== rpn-3, 26S proteasome non-ATPase regulatory subunit 3 in Caenorhabditis elegans ==

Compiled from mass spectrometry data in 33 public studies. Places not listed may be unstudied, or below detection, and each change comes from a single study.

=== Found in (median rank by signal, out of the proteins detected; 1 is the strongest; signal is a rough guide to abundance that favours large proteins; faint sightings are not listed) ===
- whole body (Caenorhabditis elegans with Salmonella enterica)	#26 of 320 (1 study)
- embryo	#150 of 1900 (1 study)
- whole animal	#270 of 4700 (4 studies, 260 to 350)
- gonad	#230 of 2500 (1 study)
- dauer larva	#330 of 3100 (1 study)
- larva	#400 of 3300 (1 study)
- young adult	#490 of 4900 (3 studies, 350 to 590)
- gravid adult	#440 of 3400 (1 study)
- whole body	#570 of 4900 (10 studies, middle half 380 to 870)
- whole organism	#580 of 4100 (6 studies, 350 to 820)
- L4 larva	#590 of 3800 (2 studies, 470 to 710)
- germline	#270 of 720 (1 study)
- adult worm	#490 of 2100 (1 study)
- whole worm	#430 of 1400 (1 study)
- intestine	#530 of 2100 (1 study)

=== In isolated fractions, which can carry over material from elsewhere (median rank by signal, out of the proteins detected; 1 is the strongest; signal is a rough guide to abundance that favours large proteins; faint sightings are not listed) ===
- whole-animal lysate, insoluble fraction	#170 of 2700 (1 study)
- whole animal, insoluble fraction	#220 of 3900 (1 study)
- L4 larva, mitochondria	#620 of 5900 (1 study)
- whole animal, polysomes	#480 of 2900 (1 study)
- whole-animal lysate, soluble fraction	#630 of 4000 (1 study)

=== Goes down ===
- soluble fraction of lysate from non-synchronized hsp-17 deletion Caenorhabditis elegans heated at 37 °C | added Sip1 vs no added chaperone | 1.7x (n=4)
- insoluble fraction of lysate from non-synchronized hsp-17 deletion Caenorhabditis elegans heated at 37 °C | added Sip1 vs no added chaperone | 1.6x (n=4)

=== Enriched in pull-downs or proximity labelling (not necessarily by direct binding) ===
- immunoprecipitates from wild-type Caenorhabditis elegans at day 5 of adulthood | anti-Lys48-linked polyubiquitin IP vs anti-FLAG control IP | 2.6x (n=3)

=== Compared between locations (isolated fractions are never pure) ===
- Caenorhabditis elegans | gonad vs intestine, single-worm tissue | 2.2x higher (n=6)
- Caenorhabditis elegans | gonad vs intestine, tissue pooled from five worms | 1.7x higher (n=4)
- Caenorhabditis elegans | gonad vs intestine | 2.4x higher (n=3)